## IRF2BPL (Probable E3 ubiquitin-protein ligase IRF2BPL) in Homo sapiens (entries 1 to 225 of 675)

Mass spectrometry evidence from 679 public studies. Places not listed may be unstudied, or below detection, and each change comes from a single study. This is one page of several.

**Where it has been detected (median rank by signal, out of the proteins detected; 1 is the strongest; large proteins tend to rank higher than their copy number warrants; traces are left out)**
- GSC456 glioblastoma stem cells  rank 580 of 7000 (1 study)
- brain organoids (Homo sapiens with Oropouche virus)  rank 560 of 5200 (1 study)
- OPM-2 cells  rank 730 of 8100 (1 study)
- cortical plate  rank 520 of 2600 (1 study)
- ABC-1 cells  rank 610 of 3300 (1 study)
- D283 Med cells  rank 1100 of 9600 (1 study)
- 2102Ep cells  rank 710 of 3200 (1 study)
- NCI-H660 cells  rank 1300 of 9500 (1 study)
- mammary xenograft tumor (Homo sapiens with Mus musculus)  rank 1200 of 8100 (1 study)
- iPSC-derived retinal pigment epithelium  rank 1200 of 7600 (1 study)
- ventricular zone  rank 720 of 2600 (1 study)
- fibroblasts (Homo sapiens with Murine respirovirus)  rank 1200 of 7300 (1 study)
- BeWo b30 cells  rank 950 of 4000 (1 study)
- skin tumor  rank 1200 of 6500 (1 study)
- lentoid bodies  rank 1500 of 8700 (1 study)
- LP-1 cells  rank 1400 of 8100 (1 study)
- JJN-3 cells  rank 1500 of 8400 (1 study)
- H1299 cells  rank 1200 of 5900 (2 studies, 1200 to 1300)
- DKFZ-BT40 cells  rank 1300 of 5600 (1 study)
- trophectoderm-like cells  rank 1600 of 8600 (1 study)
- T24 cells  rank 1300 of 6100 (2 studies, 1200 to 1400)
- HUVEC-CS cells  rank 1300 of 5900 (1 study)
- TIG-3 cells  rank 1500 of 6700 (1 study)
- Ewing sarcoma cells  rank 1600 of 7300 (1 study)
- HCA2 fibroblasts  rank 810 of 2000 (1 study)
- NCI-H1568 cells  rank 1600 of 7200 (1 study)
- NCI-H23 cells  rank 1400 of 5400 (2 studies, 1200 to 1600)
- MD55A3 cells  rank 1700 of 7700 (1 study)
- LNCaP cells  rank 1500 of 6000 (7 studies, 1300 to 3500)
- neurons  rank 1500 of 5800 (1 study)
- HSMM-C3 cells  rank 1300 of 4100 (1 study)
- colorectal tumor  rank 2000 of 10000 (1 study)
- iPSC-derived neural cells  rank 1800 of 8300 (1 study)
- TT cells  rank 1800 of 8100 (1 study)
- medulloblastoma tumor  rank 1800 of 8300 (1 study)
- iPSC-derived astrocytes (Homo sapiens with JC polyomavirus)  rank 1800 of 7600 (1 study)
- ovarian tumor  rank 1800 of 8100 (2 studies, 1600 to 2100)
- RD cells  rank 1800 of 7700 (2 studies, 1700 to 1900)
- HFF-1 cells  rank 1500 of 5400 (3 studies, 190 to 3000)
- cervical squamous cell carcinoma cells  rank 1600 of 6300 (1 study)
- VL-17A cells  rank 1600 of 6100 (1 study)
- U-87 MG cells  rank 1800 of 7900 (2 studies, 1200 to 2500)
- Ewing sarcoma xenograft tumors (Homo sapiens with Mus musculus)  rank 1600 of 5600 (1 study)
- patient-derived glioblastoma cells  rank 1300 of 4100 (1 study)
- NCI-H2030 cells  rank 1600 of 5600 (2 studies, 1100 to 2000)
- telencephalic organoids  rank 1600 of 5900 (1 study)
- stem cell-derived islets  rank 1400 of 4700 (1 study)
- double-positive cells  rank 1600 of 5800 (1 study)
- THP-1 macrophages (Homo sapiens with Vaccinia virus)  rank 1800 of 7200 (1 study)
- A431 cells  rank 1900 of 8000 (2 studies, 1300 to 2500)
- UM-UC-3 cells  rank 1200 of 3100 (1 study)
- induced pluripotent stem cells  rank 1900 of 7300 (17 studies, middle half 1200 to 2100)
- H9 embryonic stem cells  rank 1500 of 4600 (1 study)
- NIH:OVCAR-3 cells  rank 1500 of 4900 (1 study)
- pluripotent stem cell-derived neurons  rank 1400 of 4100 (1 study)
- Mast97 cells  rank 2000 of 8700 (1 study)
- fibroblasts (Homo sapiens with Human betaherpesvirus 5)  rank 1900 of 6900 (1 study)
- DKFZ-BT66 cells  rank 1700 of 5700 (1 study)
- BT40 cells  rank 1500 of 4600 (1 study)
- LNCaP AI cells  rank 1900 of 6700 (1 study)
- MFM223 and MDA-MB-231 cells  rank 1900 of 6900 (1 study)
- glioma stem cells  rank 2100 of 8500 (2 studies, 1700 to 2500)
- HSC-6 cells  rank 1300 of 3200 (1 study)
- OVCAR-3 cells  rank 2200 of 8700 (2 studies, 1400 to 3000)
- A431/CCKBR cells  rank 1400 of 3500 (1 study)
- SH-SY5Y cells  rank 2000 of 7500 (11 studies, middle half 1900 to 3000)
- HBLAK cells  rank 1200 of 2400 (1 study)
- MAST109 cells  rank 2200 of 8700 (1 study)
- choroid plexus organoids  rank 1900 of 6300 (1 study)
- foreskin fibroblasts  rank 1700 of 5100 (2 studies, 520 to 2900)
- iPSC-derived myoblasts  rank 1800 of 5700 (1 study)
- T2 cells  rank 1700 of 4700 (1 study)
- renal proximal tubular epithelial cells (Homo sapiens with BK polyomavirus)  rank 2100 of 7500 (1 study)
- ARPE-19 cells  rank 2200 of 8300 (1 study)
- renal proximal tubular epithelial cells  rank 2200 of 7500 (1 study)
- iPSC-derived cardiomyocyte differentiation culture  rank 1600 of 4400 (1 study)
- iPSC-derived midbrain progenitor cells  rank 2000 of 6700 (1 study)
- kidney tubules  rank 1800 of 5000 (1 study)
- kidney organoids  rank 1600 of 3800 (2 studies, 1100 to 2000)
- Merkel cell carcinoma xenograft tumor (Homo sapiens with Mus musculus)  rank 2600 of 11000 (1 study)
- cerebral organoids  rank 1900 of 5700 (8 studies, middle half 1300 to 2600)
- pancreatic cancer cell lines  rank 1500 of 3500 (1 study)
- PC-3 and PC-3M cells  rank 1300 of 2600 (1 study)
- iPS cells  rank 1600 of 3800 (4 studies, 1400 to 2000)
- lymphoma cell lines  rank 2400 of 9100 (1 study)
- embryonic stem cells  rank 2200 of 7200 (5 studies, 1200 to 3500)
- endometrium  rank 1600 of 4000 (1 study)
- pericytes (Homo sapiens with Severe acute respiratory syndrome coronavirus 2)  rank 2100 of 6500 (1 study)
- prostate cancer cells  rank 2200 of 7100 (3 studies, 610 to 4000)
- HFFF-TERT fibroblasts (Homo sapiens with human cytomegalovirus)  rank 2200 of 7300 (1 study)
- KYSE-270 cells  rank 2400 of 8300 (1 study)
- PC-3 cells  rank 2100 of 6600 (8 studies, middle half 1800 to 2300)
- induced neurons  rank 2500 of 8700 (2 studies, 2400 to 2600)
- retinal pigment epithelium  rank 2200 of 7100 (1 study)
- pericytes (Homo sapiens with Human immunodeficiency virus 1 with Severe acute respiratory syndrome coronavirus 2)  rank 2100 of 6500 (1 study)
- cortical organoids  rank 1900 of 4900 (4 studies, 1500 to 2300)
- A375R cells  rank 2000 of 5600 (1 study)
- exocrine pancreas  rank 2000 of 5800 (2 studies, 1600 to 2500)
- WM239A cells  rank 2300 of 7200 (1 study)
- lung adenocarcinoma cells  rank 2300 of 7100 (2 studies, 1200 to 3400)
- PSN1 cells  rank 2600 of 8900 (1 study)
- breast tumor  rank 1900 of 4900 (3 studies, 1400 to 4000)
- iPSC-derived neuronal cells  rank 2400 of 7600 (1 study)
- NT2-D1 cells  rank 1900 of 4800 (1 study)
- HK-2 cells (Homo sapiens with Severe acute respiratory syndrome coronavirus 2)  rank 1800 of 4300 (1 study)
- SU.86.86 cells  rank 2400 of 7900 (1 study)
- iPSC-derived cardiomyocytes  rank 2200 of 6300 (4 studies, 1700 to 2900)
- cancer-associated fibroblasts  rank 2300 of 6700 (2 studies, 1500 to 3000)
- colorectal cancer organoids  rank 2200 of 6400 (1 study)
- SK-OV-3 cells  rank 1600 of 3400 (6 studies, 450 to 2000)
- iPSC-derived podocytes  rank 1600 of 3400 (1 study)
- prostate cancer organoids  rank 2400 of 7100 (1 study)
- breast  rank 2300 of 6600 (2 studies, 2000 to 2600)
- iPSC-derived endothelial cells  rank 2300 of 6700 (1 study)
- cardiac organoids  rank 2100 of 5200 (2 studies, 1700 to 2500)
- spleen  rank 1600 of 3200 (1 study)
- tumor  rank 2300 of 6200 (1 study)
- NB1 cells  rank 2700 of 8300 (2 studies, 1800 to 3500)
- KCNR cells  rank 2700 of 8700 (1 study)
- DAOY cells  rank 2200 of 5900 (2 studies, 2000 to 2500)
- A549 cells (Homo sapiens with Severe acute respiratory syndrome coronavirus 2)  rank 2300 of 6000 (2 studies, 2000 to 2600)
- pluripotent stem cells  rank 2200 of 5600 (1 study)
- Flp-In T-REx 293 cells  rank 2700 of 8300 (1 study)
- HCT116 cells  rank 2100 of 5400 (32 studies, middle half 1800 to 2700)
- A375 cells  rank 2300 of 6000 (13 studies, middle half 1500 to 2800)
- TEX cells  rank 2400 of 6800 (1 study)
- MM.1S cells  rank 2400 of 6800 (5 studies, 1700 to 3600)
- pericytes  rank 2400 of 6500 (1 study)
- MCF7-TR cells  rank 1600 of 3100 (1 study)
- BJ-5ta cells  rank 2400 of 6400 (1 study)
- MCF-7 cells  rank 2300 of 5900 (23 studies, middle half 1700 to 2800)
- MDA-MB-468 cells  rank 2400 of 6700 (3 studies, 2200 to 4300)
- LM2 cells  rank 2500 of 7400 (1 study)
- BE(2)-C cells  rank 2200 of 5400 (2 studies, 1800 to 2600)
- urothelial cells (Homo sapiens with BK polyomavirus)  rank 2600 of 7500 (1 study)
- U251 cells  rank 2400 of 6600 (2 studies, 1900 to 3000)
- osteosarcoma cells  rank 2500 of 7100 (1 study)
- dental pulp stem cells  rank 2000 of 4400 (1 study)
- BT-20 cells  rank 2300 of 6000 (2 studies, 2200 to 2500)
- U2OS cells  rank 2500 of 6700 (12 studies, middle half 2100 to 2800)
- MelJuSo cells  rank 2500 of 6700 (1 study)
- U-937 cells  rank 2200 of 5500 (2 studies, 1600 to 2900)
- NCI-H1975 cells  rank 2200 of 5500 (2 studies, 1800 to 2700)
- cardiac microtissue  rank 1700 of 3300 (1 study)
- BT-474 cells  rank 2400 of 6100 (3 studies, 2000 to 2400)
- NBL-S cells  rank 1900 of 3900 (1 study)
- A549 cells (Homo sapiens with Simian adenovirus Y25 with Severe acute respiratory syndrome coronavirus 2)  rank 2400 of 6400 (1 study)
- urothelial cells  rank 2700 of 7500 (1 study)
- NCI-H292 cells  rank 2400 of 6000 (1 study)
- brain  rank 2300 of 5500 (2 studies, 2000 to 2600)
- head and neck squamous cell carcinoma tumor  rank 3000 of 9200 (1 study)
- AMO-1 cells  rank 1600 of 2600 (1 study)
- brainstem organoids  rank 1700 of 3000 (1 study)
- giant cell tumor of bone cells  rank 2600 of 7000 (1 study)
- 143B cells  rank 2100 of 4500 (1 study)
- granulosa cells  rank 2400 of 5700 (1 study)
- BT-549 cells  rank 2600 of 7000 (3 studies, 2100 to 3700)
- HFFF-TERT fibroblasts (Homo sapiens with Vaccinia virus)  rank 2600 of 6900 (2 studies, 1600 to 3600)
- OVSAHO cells  rank 2200 of 5000 (1 study)
- pancreatic islets  rank 2200 of 4700 (3 studies, 1700 to 2400)
- LUHMES cells  rank 2200 of 4700 (2 studies, 1500 to 2800)
- Panc-1 cells  rank 2600 of 6600 (5 studies, 1900 to 4100)
- glioblastoma cells  rank 2700 of 7200 (3 studies, 2500 to 3000)
- skin fibroblasts  rank 2200 of 4900 (4 studies, 1600 to 2600)
- pancreatic duct-like organoids  rank 2300 of 5200 (2 studies, 2100 to 2500)
- induced hepatocytes  rank 2400 of 5900 (1 study)
- differentiated neural progenitor cells  rank 2500 of 5900 (1 study)
- MDA-MB-231 cells  rank 2400 of 5700 (21 studies, middle half 2000 to 3300)
- iPSC-derived cardiac cells  rank 2700 of 6800 (1 study)
- fibroblasts  rank 2700 of 7000 (4 studies, 1200 to 3300)
- iPSC-derived macrophages  rank 2700 of 7200 (2 studies, 2500 to 2900)
- neural stem cells  rank 3000 of 8400 (2 studies, 2100 to 3800)
- HFFF-TERT fibroblasts  rank 2700 of 6900 (2 studies, 1700 to 3700)
- anterior lens capsule  rank 2400 of 5500 (1 study)
- kidney  rank 2000 of 3900 (1 study)
- pancreatic neuroendocrine neoplasm  rank 2700 of 7000 (1 study)
- MRC-5 cells  rank 2200 of 4700 (2 studies, 2100 to 2400)
- HLE-B3 cells  rank 2200 of 4600 (1 study)
- epidermis  rank 1700 of 2600 (1 study)
- HPAC cells  rank 2600 of 6100 (1 study)
- SK-N-SH cells (Homo sapiens with Severe acute respiratory syndrome coronavirus 2)  rank 2300 of 4600 (1 study)
- Panc 10.05 cells  rank 2500 of 5500 (1 study)
- RKO cells  rank 2800 of 7100 (4 studies, 2000 to 4000)
- COR-L24 cells  rank 3100 of 8500 (1 study)
- mammary epithelial and breast cancer cell lines  rank 2200 of 4300 (1 study)
- MIA PaCa-2 cells  rank 2700 of 6500 (4 studies, 2100 to 5700)
- dentate gyrus  rank 2400 of 4900 (1 study)
- HT-1080 cells  rank 3100 of 8500 (2 studies, 3100 to 3200)
- glioblastoma primary cells  rank 1900 of 3200 (1 study)
- mesangial cells  rank 2800 of 6800 (1 study)
- RH36 cells  rank 2200 of 4300 (1 study)
- SUM159PT cells  rank 2600 of 6000 (4 studies, 1400 to 3700)
- hTERT RPE-1 cells  rank 2900 of 7100 (3 studies, 1100 to 3400)
- MCF7 and T47D cells  rank 2900 of 7400 (1 study)
- A2780 cells  rank 2700 of 6100 (4 studies, 880 to 3400)
- adrenal gland  rank 2900 of 6900 (2 studies, 2800 to 2900)
- pancreatic tumor  rank 3100 of 8200 (2 studies, 1900 to 4400)
- frontal lobe  rank 1900 of 3000 (1 study)
- HFFF2 cells  rank 2800 of 6700 (1 study)
- astrocytes (Homo sapiens with Human immunodeficiency virus 1 with Severe acute respiratory syndrome coronavirus 2)  rank 2600 of 5600 (1 study)
- colon cancer cells  rank 2700 of 6100 (1 study)
- LX-2 cells  rank 3000 of 7300 (2 studies, 2600 to 3300)
- HaCaT cells  rank 3200 of 8400 (3 studies, 2200 to 3300)
- metastatic pancreatic ductal adenocarcinoma tumor  rank 2900 of 7000 (1 study)
- neural progenitor cells  rank 2800 of 6500 (4 studies, 1200 to 4700)
- bone marrow mesenchymal stem cells  rank 2900 of 7100 (1 study)
- MRC-5 cells (Homo sapiens with Simian adenovirus Y25 with Severe acute respiratory syndrome coronavirus 2)  rank 2700 of 5900 (1 study)
- iPSC-derived dopaminergic neurons  rank 3300 of 8800 (1 study)
- synovial fibroblasts  rank 2700 of 6000 (1 study)
- astrocytes (Homo sapiens with Severe acute respiratory syndrome coronavirus 2)  rank 2600 of 5600 (1 study)
- DU145 cells  rank 2800 of 6200 (2 studies, 2400 to 3200)
- 22Rv1 cells  rank 2700 of 6000 (4 studies, 1000 to 4400)
- RPE1 cells  rank 2200 of 3800 (4 studies, 1500 to 2700)
- T47D cells  rank 2600 of 5300 (4 studies, 2100 to 3100)
- ovarian clear cell carcinoma cells  rank 2800 of 6100 (1 study)
- medulloblastoma  rank 3100 of 7700 (2 studies, 1800 to 4400)
- SK-MEL-28 cells  rank 3700 of 11000 (1 study)
- dermal fibroblasts  rank 2700 of 5800 (7 studies, 1800 to 3600)
- teratoma  rank 2100 of 3400 (1 study)
- low-grade serous ovarian carcinoma cell lines  rank 2700 of 5500 (1 study)
- GAMG cells  rank 3000 of 7000 (2 studies, 2700 to 3300)
- RC-K8 cells  rank 3200 of 7800 (1 study)
- melanoma  rank 3100 of 7300 (3 studies, 2300 to 4000)
- luminal progenitor cells  rank 2800 of 5800 (1 study)
- HepG2 cells  rank 3200 of 7400 (14 studies, middle half 2600 to 4100)